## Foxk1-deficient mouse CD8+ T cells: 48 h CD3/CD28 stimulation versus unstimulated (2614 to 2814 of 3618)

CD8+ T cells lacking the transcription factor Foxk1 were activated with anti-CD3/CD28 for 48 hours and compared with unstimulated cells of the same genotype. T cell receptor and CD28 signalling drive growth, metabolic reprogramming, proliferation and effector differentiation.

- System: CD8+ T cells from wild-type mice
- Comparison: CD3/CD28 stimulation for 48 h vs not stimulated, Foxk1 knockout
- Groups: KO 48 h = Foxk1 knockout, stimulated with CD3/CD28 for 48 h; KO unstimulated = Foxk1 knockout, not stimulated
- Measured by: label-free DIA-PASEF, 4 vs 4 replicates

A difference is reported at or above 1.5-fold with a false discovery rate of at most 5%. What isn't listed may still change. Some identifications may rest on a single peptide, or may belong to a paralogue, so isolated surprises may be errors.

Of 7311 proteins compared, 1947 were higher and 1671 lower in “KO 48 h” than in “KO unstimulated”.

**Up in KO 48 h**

| symbol | protein | fold |
| --- | --- | --- |
| Rpl32 | Large ribosomal subunit protein eL32 | 1.8-fold |
| Pgam1 | Phosphoglycerate mutase 1 | 1.8-fold |
| Atg4b | Cysteine protease | 1.8-fold |
| Ttyh3 | Protein tweety homolog 3 | 1.8-fold |
| Gapvd1 | GTPase-activating protein and VPS9 domain-containing protein 1 | 1.8-fold |
| Sil1 | Nucleotide exchange factor SIL1 | 1.8-fold |
| Slc2a3 | Solute carrier family 2, facilitated glucose transporter member 3 | 1.8-fold |
| Imp3 | U3 small nucleolar ribonucleoprotein protein IMP3 | 1.8-fold |
| Wdr75 | WD repeat-containing protein 75 | 1.8-fold |
| Tpp2 | Tripeptidyl-peptidase 2 | 1.8-fold |
| Rrp7a | Ribosomal RNA-processing protein 7 homolog A | 1.8-fold |
| Zcchc9 | Zinc finger CCHC domain-containing protein 9 | 1.8-fold |
| Thg1l | Probable tRNA(His) guanylyltransferase | 1.8-fold |
| Eif2s3x | Eukaryotic translation initiation factor 2 subunit 3, X-linked | 1.8-fold |
| Q9CQ90 | Uncharacterized protein C9orf85 homolog | 1.8-fold |
| Mrpl48 | Mitochondrial ribosomal protein L48 | 1.8-fold |
| Slc29a3 | Equilibrative nucleoside transporter 3 | 1.8-fold |
| Rmi1 | RecQ-mediated genome instability protein 1 | 1.8-fold |
| Ly9 | T-lymphocyte surface antigen Ly-9 | 1.8-fold |
| Degs1 | Sphingolipid delta(4)-desaturase DES1 | 1.8-fold |
| Csnk1d | Casein kinase I isoform delta | 1.8-fold |
| Ubac1 | Ubiquitin-associated domain-containing protein 1 | 1.8-fold |
| Polr1d | DNA-directed RNA polymerases I and III subunit RPAC2 | 1.8-fold |
| Adrm1 | Proteasomal ubiquitin receptor ADRM1 | 1.8-fold |
| Cdc27 | Cell division cycle protein 27 homolog | 1.8-fold |
| Gtf2e2 | General transcription factor IIE subunit 2 | 1.8-fold |
| Pitrm1 | Presequence protease, mitochondrial | 1.8-fold |
| Drosha | Ribonuclease 3 | 1.8-fold |
| Eif4e | Eukaryotic translation initiation factor 4E | 1.8-fold |
| Stard7 | StAR-related lipid transfer protein 7, mitochondrial | 1.8-fold |
| Lsm14b | Protein LSM14 homolog B | 1.8-fold |
| Mlst8 | Target of rapamycin complex subunit LST8 | 1.8-fold |
| Naca | Nascent polypeptide-associated complex subunit alpha, muscle-specific form | 1.8-fold |
| Mrpl39 | Large ribosomal subunit protein mL39 | 1.8-fold |
| Chlsn | Cholesin | 1.8-fold |
| Dck | Deoxycytidine kinase | 1.8-fold |
| Rbbp7 | Histone-binding protein RBBP7 | 1.8-fold |
| Ydjc | Carbohydrate deacetylase | 1.8-fold |
| Mrpl19 | Large ribosomal subunit protein bL19m | 1.8-fold |
| Xxylt1 | Xyloside xylosyltransferase 1 | 1.8-fold |
| Ltn1 | E3 ubiquitin-protein ligase listerin | 1.8-fold |
| Rrp1b | Ribosomal RNA processing protein 1 homolog B | 1.8-fold |
| Rpl39 | Large ribosomal subunit protein eL39 | 1.8-fold |
| Mrpl37 | Large ribosomal subunit protein mL37 | 1.8-fold |
| Wdr18 | WD repeat-containing protein 18 | 1.8-fold |
| Birc6 | Dual E2 ubiquitin-conjugating enzyme/E3 ubiquitin-protein ligase BIRC6 | 1.8-fold |
| Ltb | Lymphotoxin-beta | 1.8-fold |
| Pop7 | Ribonuclease P protein subunit p20 | 1.8-fold |
| Ide | Insulin degrading enzyme | 1.8-fold |
| Nmral1 | NmrA-like family domain-containing protein 1 | 1.8-fold |
| Rsl1d1 | Ribosomal L1 domain-containing protein 1 | 1.8-fold |
| Cinp | Cyclin-dependent kinase 2-interacting protein | 1.8-fold |
| Kyat3 | Kynurenine--oxoglutarate transaminase 3 | 1.8-fold |
| Ppp1r35 | Protein phosphatase 1 regulatory subunit 35 | 1.8-fold |
| Psmd7 | 26S proteasome non-ATPase regulatory subunit 7 | 1.8-fold |
| Rtn3 | Reticulon-3 | 1.8-fold |
| Ciapin1 | Anamorsin | 1.8-fold |
| Pwp2 | Periodic tryptophan protein 2 homolog | 1.8-fold |
| Stim2 | Stromal interaction molecule 2 | 1.8-fold |
| Trim35 | E3 ubiquitin-protein ligase TRIM35 | 1.8-fold |
| Eif2ak4 | eIF-2-alpha kinase GCN2 | 1.8-fold |
| Smarcc1 | SWI/SNF complex subunit SMARCC1 | 1.8-fold |
| Heatr1 | HEAT repeat-containing protein 1 | 1.8-fold |
| Ascc3 | Activating signal cointegrator 1 complex subunit 3 | 1.8-fold |
| Aldoc | Fructose-bisphosphate aldolase C | 1.8-fold |
| Pou2f2 | POU domain, class 2, transcription factor 2 | 1.8-fold |
| Strbp | Spermatid perinuclear RNA-binding protein | 1.8-fold |
| Bysl | Bystin | 1.8-fold |
| Atg101 | Autophagy-related protein 101 | 1.8-fold |
| Mrpl47 | Large ribosomal subunit protein uL29m | 1.8-fold |
| Dhx36 | ATP-dependent DNA/RNA helicase DHX36 | 1.8-fold |
| Cep57l1 | Centrosomal protein CEP57L1 | 1.8-fold |
| Mbd3 | Methyl-CpG-binding domain protein 3 | 1.8-fold |
| Rad54l2 | RAD54 like 2 (S. cerevisiae) | 1.8-fold |
| Hdac6 | Protein deacetylase HDAC6 | 1.8-fold |
| Eif5a | Eukaryotic translation initiation factor 5A-1 | 1.8-fold |
| Bmp2k | BMP-2-inducible protein kinase | 1.8-fold |
| Elp3 | Elongator complex protein 3 | 1.8-fold |
| Wdr36 | WD repeat domain 36 | 1.8-fold |
| Ube2d2 | Ubiquitin-conjugating enzyme E2 D2 | 1.8-fold |
| Mrpl28 | Large ribosomal subunit protein bL28m | 1.8-fold |
| A630089N07Rik | RIKEN cDNA A630089N07 gene | 1.8-fold |
| Secisbp2 | Selenocysteine insertion sequence-binding protein 2 | 1.8-fold |
| Rheb | GTP-binding protein Rheb | 1.8-fold |
| Slfn9 | Schlafen family member 9 | 1.8-fold |
| Uqcc5 | Ubiquinol-cytochrome c reductase complex assembly factor 5 | 1.8-fold |
| Ankrd46 | Ankyrin repeat domain-containing protein 46 | 1.8-fold |
| Tmem39b | Transmembrane protein 39B | 1.8-fold |
| Tdp1 | Tyrosyl-DNA phosphodiesterase 1 | 1.8-fold |
| Trmt10a | tRNA methyltransferase 10 homolog A | 1.8-fold |
| Ipp | Actin-binding protein IPP | 1.8-fold |
| Cobll1 | Cordon-bleu protein-like 1 | 1.8-fold |
| Hspe1 | 10 kDa heat shock protein, mitochondrial | 1.8-fold |
| Ap4s1 | AP-4 complex subunit sigma-1 | 1.8-fold |
| Cul4b | Cullin-4B | 1.8-fold |
| Calcoco1 | Calcium-binding and coiled-coil domain-containing protein 1 | 1.8-fold |
| Mrpl4 | Large ribosomal subunit protein uL4m | 1.8-fold |
| Eif2b4 | Translation initiation factor eIF2B subunit delta | 1.8-fold |
| Rpp14 | Ribonuclease P protein subunit p14 | 1.8-fold |
| Nfkbib | NF-kappa-B inhibitor beta | 1.8-fold |
| Alkbh1 | Nucleic acid dioxygenase ALKBH1 | 1.8-fold |

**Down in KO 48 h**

| gene name | protein | fold |
| --- | --- | --- |
| Ada | Adenosine deaminase | 1.8-fold |
| Arpc3 | Actin-related protein 2/3 complex subunit 3 | 1.8-fold |
| Grk2 | Beta-adrenergic receptor kinase 1 | 1.8-fold |
| Aco2 | Aconitate hydratase, mitochondrial | 1.8-fold |
| Pygb | Glycogen phosphorylase, brain form | 1.8-fold |
| Mmut | Methylmalonyl-CoA mutase, mitochondrial | 1.8-fold |
| Polr2j | DNA-directed RNA polymerase II subunit RPB11 | 1.8-fold |
| Rreb1 | Ras-responsive element-binding protein 1 | 1.8-fold |
| Chd2 | Chromodomain-helicase-DNA-binding protein 2 | 1.8-fold |
| Pdhb | Pyruvate dehydrogenase E1 component subunit beta, mitochondrial | 1.8-fold |
| Ei24 | Etoposide-induced protein 2.4 | 1.8-fold |
| Aldh9a1 | 4-trimethylaminobutyraldehyde dehydrogenase | 1.8-fold |
| Arfgap3 | ADP-ribosylation factor GTPase-activating protein 3 | 1.8-fold |
| Cox4i1 | Cytochrome c oxidase subunit 4 isoform 1, mitochondrial | 1.8-fold |
| Ntaq1 | Protein N-terminal glutamine amidohydrolase | 1.8-fold |
| Rcn1 | Reticulocalbin-1 | 1.8-fold |
| Slc25a20 | Mitochondrial carnitine/acylcarnitine carrier protein | 1.8-fold |
| Ebp | 3-beta-hydroxysteroid-Delta(8),Delta(7)-isomerase | 1.8-fold |
| Dnm3 | Dynamin-3 | 1.8-fold |
| Commd10 | COMM domain-containing protein 10 | 1.8-fold |
| Septin6 | Septin-6 | 1.8-fold |
| Pacsin1 | Protein kinase C and casein kinase substrate in neurons protein 1 | 1.8-fold |
| Hs1bp3 | HCLS1-binding protein 3 | 1.8-fold |
| Htatsf1 | 17S U2 SnRNP complex component HTATSF1 | 1.8-fold |
| Ncoa2 | Nuclear receptor coactivator 2 | 1.8-fold |
| Mmab | Corrinoid adenosyltransferase MMAB | 1.8-fold |
| Apmap | Adipocyte plasma membrane-associated protein | 1.8-fold |
| H1-2 | Histone H1.2 | 1.8-fold |
| Sumo3 | Small ubiquitin-related modifier 3 | 1.8-fold |
| Sin3b | Paired amphipathic helix protein Sin3b | 1.8-fold |
| Acad12 | Acyl-Coenzyme A dehydrogenase family, member 12 | 1.8-fold |
| Foxo3 | Forkhead box protein O3 | 1.8-fold |
| Sap130 | Histone deacetylase complex subunit SAP130 | 1.8-fold |
| Bak1 | Bcl-2 homologous antagonist/killer | 1.8-fold |
| Tbc1d1 | TBC1 domain family member 1 | 1.8-fold |
| Cds2 | Phosphatidate cytidylyltransferase 2 | 1.8-fold |
| Ppp2r3c | Serine/threonine-protein phosphatase 2A regulatory subunit B'' subunit gamma | 1.8-fold |
| Plcg1 | 1-phosphatidylinositol 4,5-bisphosphate phosphodiesterase gamma-1 | 1.8-fold |
| Uqcrq | Cytochrome b-c1 complex subunit 8 | 1.8-fold |
| Ptbp3 | Polypyrimidine tract binding protein 3 | 1.8-fold |
| Ermp1 | Endoplasmic reticulum metallopeptidase 1 | 1.8-fold |
| Trim14 | Tripartite motif-containing protein 14 | 1.8-fold |
| Glmp | Glycosylated lysosomal membrane protein | 1.8-fold |
| Acaa1a | 3-ketoacyl-CoA thiolase A, peroxisomal | 1.8-fold |
| Mpst | 3-mercaptopyruvate sulfurtransferase | 1.8-fold |
| Kdsr | 3-ketodihydrosphingosine reductase | 1.8-fold |
| Ndufs5 | NADH dehydrogenase [ubiquinone] iron-sulfur protein 5 | 1.8-fold |
| Zfx | Zinc finger X-chromosomal protein | 1.8-fold |
| Rfx3 | Regulatory factor X, 3 (influences HLA class II expression) | 1.8-fold |
| H1-5 | Histone H1.5 | 1.8-fold |
| Gabpb1 | GA-binding protein subunit beta-1 | 1.8-fold |
| Klhl26 | Kelch-like protein 26 | 1.8-fold |
| Hcls1 | Hematopoietic lineage cell-specific protein | 1.8-fold |
| Spin1 | Spindlin-1 | 1.8-fold |
| Dnpep | Aspartyl aminopeptidase | 1.8-fold |
| Rnf170 | E3 ubiquitin-protein ligase RNF170 | 1.8-fold |
| Arl6ip6 | ADP-ribosylation factor-like protein 6-interacting protein 6 | 1.8-fold |
| Ago2 | Protein argonaute-2 | 1.8-fold |
| Pfn1 | Profilin-1 | 1.8-fold |
| Spice1 | Spindle and centriole-associated protein 1 | 1.8-fold |
| 4931406C07Rik | RIKEN cDNA 4931406C07 gene | 1.8-fold |
| Grcc10 | Protein C10 | 1.8-fold |
| Gsdmd | Gasdermin-D | 1.8-fold |
| Hnrnpd | Heterogeneous nuclear ribonucleoprotein D0 | 1.8-fold |
| Prr14 | Proline-rich protein 14 | 1.8-fold |
| Tmed7 | Transmembrane p24 trafficking protein 7 | 1.8-fold |
| Hsf1 | Heat shock factor protein 1 | 1.8-fold |
| Lpxn | Leupaxin | 1.8-fold |
| Uggt1 | UDP-glucose:glycoprotein glucosyltransferase 1 | 1.8-fold |
| Cab39l | Calcium-binding protein 39-like | 1.8-fold |
| Ndufs1 | NADH-ubiquinone oxidoreductase 75 kDa subunit, mitochondrial | 1.8-fold |
| Mesd | LRP chaperone MESD | 1.8-fold |
| Vasp | Vasodilator-stimulated phosphoprotein | 1.8-fold |
| Mat2b | Methionine adenosyltransferase 2 subunit beta | 1.7-fold |
| Ing3 | Inhibitor of growth protein 3 | 1.7-fold |
| Q9D937 | Uncharacterized protein C11orf98 homolog | 1.7-fold |
| Ccdc90b | Coiled-coil domain-containing protein 90B, mitochondrial | 1.7-fold |
| Trp53rka | non-specific serine/threonine protein kinase | 1.7-fold |
| Acadvl | Very long-chain specific acyl-CoA dehydrogenase, mitochondrial | 1.7-fold |
| Thumpd1 | THUMP domain-containing protein 1 | 1.7-fold |
| Dpf2 | Zinc finger protein ubi-d4 | 1.7-fold |
| Bdh1 | D-beta-hydroxybutyrate dehydrogenase, mitochondrial | 1.7-fold |
| Babam1 | BRISC and BRCA1-A complex member 1 | 1.7-fold |
| Lamtor1 | Ragulator complex protein LAMTOR1 | 1.7-fold |
| Acadsb | Short/branched chain specific acyl-CoA dehydrogenase, mitochondrial | 1.7-fold |
| Fyb1 | FYN-binding protein 1 | 1.7-fold |
| Ppp1r21 | Protein phosphatase 1 regulatory subunit 21 | 1.7-fold |
| Cmtm7 | CKLF-like MARVEL transmembrane domain-containing protein 7 | 1.7-fold |
| Ncoa1 | Nuclear receptor coactivator 1 | 1.7-fold |
| Arxes1/Arxes2 | Adipocyte-related X-chromosome expressed sequence 1 | 1.7-fold |
| Sharpin | Sharpin | 1.7-fold |
| Kif21b | Kinesin family member 21B | 1.7-fold |
| Derpc | Decreased expression in renal and prostate cancer protein | 1.7-fold |
| Csk | Tyrosine-protein kinase CSK | 1.7-fold |
| Pcyox1 | Prenylcysteine oxidase 1 | 1.7-fold |
| Arap1 | Arf-GAP with Rho-GAP domain, ANK repeat and PH domain-containing protein 1 | 1.7-fold |
| Dhcr7 | 7-dehydrocholesterol reductase | 1.7-fold |
| Pdxp | Chronophin | 1.7-fold |
| Kxd1 | KxDL motif-containing protein 1 | 1.7-fold |
| Plekha2 | Pleckstrin homology domain-containing family A member 2 | 1.7-fold |